Rlig1 – RNA ligase 1 in Mus musculus

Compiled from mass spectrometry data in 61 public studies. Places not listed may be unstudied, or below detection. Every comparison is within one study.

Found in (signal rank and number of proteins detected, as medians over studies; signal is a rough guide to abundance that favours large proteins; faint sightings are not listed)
cortex — rank 1900 of 6700 (1 study)
bone marrow — rank 2000 of 6200 (1 study)
lung adenocarcinoma cells — rank 2300 of 5500 (1 study)
mIMCD3 cells — rank 2300 of 5400 (1 study)
muscle stem cells — rank 2700 of 6900 (1 study)
tenocytes — rank 2500 of 6200 (1 study)
pancreatic cancer cells — rank 2900 of 7100 (1 study)
spleen — rank 3100 of 7800 (2 studies, 1800 to 4400)
hippocampus — rank 3300 of 7600 (2 studies, 1800 to 4900)
C2C12 cells — rank 3100 of 6100 (2 studies, 3000 to 3200)
CGR8 cells — rank 3200 of 6000 (1 study)
retina — rank 3700 of 7300 (3 studies, 2800 to 4600)
cerebellum — rank 3300 of 5500 (1 study)
embryonic stem cells — rank 3700 of 6400 (6 studies, 3200 to 4500)
embryonic fibroblasts — rank 3900 of 6900 (8 studies, middle half 2900 to 4200)
ML-1 cells — rank 4000 of 7000 (1 study)
stomach — rank 4000 of 7100 (1 study)
RAW264.7 cells — rank 3800 of 6200 (1 study)
B16-F10 cells — rank 4200 of 7400 (1 study)
BV-2 cells — rank 4100 of 7100 (2 studies, 4000 to 4300)
brain — rank 4400 of 7900 (2 studies, 3900 to 4800)
liver — rank 4800 of 8600 (3 studies, 4300 to 5400)
cerebral cortex — rank 4300 of 6800 (1 study)
astrocytes — rank 4300 of 6800 (2 studies, 4100 to 4500)
neuroblastoma tumor — rank 4800 of 8200 (2 studies, 3700 to 5900)
large intestine — rank 4700 of 7300 (1 study)
testis — rank 5100 of 8600 (3 studies, 4600 to 7000)
immortalized bone marrow-derived macrophages — rank 4400 of 6300 (1 study)
embryo head — rank 4900 of 7400 (1 study)
podocytes — rank 5000 of 7400 (1 study)
spinal cord stem cell cultures — rank 5100 of 7700 (1 study)
ovary — rank 5200 of 7900 (1 study)
posterior presomitic mesoderm — rank 5100 of 7800 (1 study)
MIN6 cells — rank 5500 of 8300 (1 study)
somites — rank 5400 of 7800 (1 study)

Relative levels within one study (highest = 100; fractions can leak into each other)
BV-2 cells 100, microglia 37
spleen 100, bone marrow 91, stomach 66, brain 42, down to large intestine 38
fractions of neural stem cells: cytosol 100, whole 52, nucleus 16

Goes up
primary B cells from mouse lymph nodes | activated vs naive | quantified only in Activated control (n=3)
splenic CD23+ B cells from mice, purified and stimulated in vitro | TLR9 ligand added vs none, in wild-type B cells stimulated with anti-IgM and anti-CD40 | 1.4x (n=4)
splenic CD23+ B cells from mice, purified and stimulated in vitro | TLR9 ligand added vs none, in Rock1 knockout B cells stimulated with anti-IgM and anti-CD40 | 1.5x (n=4)

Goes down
membrane fraction of bone marrow cells from INR leukemic mice co-cultured with bone marrow endothelial cells | Compound 27 Elovl1 inhibitor (7 days) vs vehicle | 2.7x (n=3)
primary CD4+ T cells from mice transduced with an empty vector | CD3/CD28 activation for 48 h vs non-stimulated, empty vector | 1.8x (n=4)
mouse embryonic fibroblasts and early iPSC colonies during reprogramming with Yamanaka factors | CYLD-deficient vs wild-type, day 3 of reprogramming | 1.9x (n=3)
mouse embryonic fibroblasts and early iPSC colonies during reprogramming with Yamanaka factors | CYLD-deficient vs wild-type, day 4 of reprogramming | 1.5x (n=3)
mouse Hepa1-6 hepatoma cells | 6-AN/Cys@ZIF-8 (24 h) vs untreated | 3.1x (n=4)
spleen of C57BL/6J mice | 4 weeks vs 1 week of age | 2.1x (n=10)
spleen of C57BL/6J mice | 8 weeks vs 4 weeks of age | 2x (n=10)

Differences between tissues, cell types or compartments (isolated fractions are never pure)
mouse neural stem cells | nucleus vs cytosol | 6.3x lower (n=4)